**Mus musculus Cd209b (CD209 antigen-like protein B) [Q8CJ91]**

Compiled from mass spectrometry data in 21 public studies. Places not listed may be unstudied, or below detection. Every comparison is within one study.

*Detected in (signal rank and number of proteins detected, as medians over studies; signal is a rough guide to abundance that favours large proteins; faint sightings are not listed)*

- peritoneal macrophages [rank 2100 of 6800 (1 study)]
- subcutaneous white adipose tissue [rank 2400 of 6100 (3 studies, 1600 to 3100)]
- spleen [rank 2900 of 8200 (6 studies, 2200 to 3400)]
- subcutaneous adipose tissue [rank 3000 of 6200 (2 studies, 1700 to 4400)]
- visceral adipose tissue [rank 3500 of 6400 (2 studies, 2400 to 4700)]
- epididymal white adipose tissue [rank 3900 of 6100 (2 studies, 3200 to 4600)]
- mammary xenograft tumor (Homo sapiens with Mus musculus) [rank 4700 of 8100 (1 study)]
- splenic red pulp macrophages [rank 4300 of 6400 (1 study)]

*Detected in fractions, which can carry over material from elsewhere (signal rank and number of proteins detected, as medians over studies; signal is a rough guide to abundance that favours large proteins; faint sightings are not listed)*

- spleen, integral membranes [rank 320 of 2200 (1 study)]

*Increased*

- 14-week-old vs 4-week-old females [sciatic nerve of C57BL/6J mice]: 2.1x (n=3)
- old vs young [back skin of mice]: 2.1x (n=4)
- 4 weeks vs 1 week of age [spleen of C57BL/6J mice]: 1.7x (n=10)

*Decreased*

- anti-IgM (40 h) vs naive [B cells purified from lymph nodes of adult C57BL/6 mice]: 2.2x (n=3)
- anti-IgM + anti-CD40 + IL-4 (40 h) vs naive [B cells purified from lymph nodes of adult C57BL/6 mice]: 1.6x (n=3)
- germline Ucp1 knockout vs wild type [brown adipose tissue of adult mice]: 1.8x (n=8)
- imiquimod with vehicle gel vs vehicle gel only [back skin of adult mice]: 1.6x (n=6)
- high-fat diet vs control diet [subcutaneous white adipose tissue of adult male C57BL/6 mice]: 3.3x (n=6)
- high-fat diet in low responders vs control diet [subcutaneous white adipose tissue of adult male C57BL/6 mice]: 3.7x (n=5)
- cold (5 °C) vs thermoneutral (30 °C), 3 weeks [subcutaneous white adipose tissue of male C57BL/6J mice]: 1.8x (n=5)